# NADPH-dependent 7-cyano-7-deazaguanine reductase (queF), Escherichia coli [Q46920]

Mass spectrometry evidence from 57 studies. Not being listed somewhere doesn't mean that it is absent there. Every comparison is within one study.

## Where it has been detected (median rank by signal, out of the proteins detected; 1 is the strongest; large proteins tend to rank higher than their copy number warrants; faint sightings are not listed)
cultured cells (Escherichia coli with Escherichia virus T7)  rank 840 of 2700 (1 study)
cultured cells  rank 840 of 1900 (51 studies, middle half 720 to 1000)
biofilm  rank 910 of 2100 (2 studies, 800 to 1000)
cultured cells (Escherichia coli with Escherichia phage hildybeyeler)  rank 1200 of 2400 (1 study)
cultured cells (Escherichia coli with Piromyces finnis)  rank 1100 of 1600 (1 study)

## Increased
aerobic vs anaerobic growth, wild type [Escherichia coli K-12 MG1655 cells grown in MOPS glucose minimal medium]: 1.8-fold (n=3)
90 min outgrowth vs stationary phase (0 min) [Escherichia coli K-12 cells growing in LB]: 2.5-fold (n=2)
nitroxoline-resistant mutant M10 vs wild type [Escherichia coli ATCC 25922 grown to early stationary phase in Mueller-Hinton broth]: 1.8-fold (n=4)
5x rnpA49 amplification vs rnpA49 parent, both at 40 C [Escherichia coli K-12 MG1655 cultures]: 1.7-fold (n=2)
EPEC-1 TirAA infection (2 h) vs uninfected [human SNU-C5 colorectal cancer cells]: 25-fold (n=2)

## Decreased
periplasmic hGH production (DsbA signal peptide) vs empty vector [Escherichia coli W3110 Δrha cells carrying a rhamnose-inducible expression vector, grown in LB]: 1.8-fold (n=3)
periplasmic hGH production (OmpA signal peptide) vs empty vector [Escherichia coli W3110 Δrha cells carrying a rhamnose-inducible expression vector, grown in LB]: 2.6-fold (n=3)